# OSBPL11 – Oxysterol-binding protein in Sus scrofa

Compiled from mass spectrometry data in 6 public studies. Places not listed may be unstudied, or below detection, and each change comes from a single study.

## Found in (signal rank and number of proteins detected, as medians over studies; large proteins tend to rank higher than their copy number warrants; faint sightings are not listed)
* right ventricle | #1400 of 5000 (1 study)
* right atrium | #1600 of 5200 (1 study)
* left atrium | #1600 of 5200 (1 study)
* left ventricle | #1700 of 5000 (1 study)
* proximal colon | #1600 of 3500 (1 study)
* distal colon | #2000 of 3200 (1 study)
* pituitary gland | #3000 of 6400 (1 study)
* lung | #3100 of 6100 (1 study)
* longissimus dorsi muscle | #3100 of 5100 (1 study)
* pancreatic ductal organoids | #4000 of 8300 (1 study)